Title: Danio rerio nuclear receptor co-repressor 1 (ncor1)

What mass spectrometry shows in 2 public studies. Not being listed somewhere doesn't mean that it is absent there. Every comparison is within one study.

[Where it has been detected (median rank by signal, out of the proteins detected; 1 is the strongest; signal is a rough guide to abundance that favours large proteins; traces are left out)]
embryo | no. 4300 of 7700 (1 study)
atrium | no. 3600 of 5300 (1 study)
ventricle | no. 3500 of 5000 (1 study)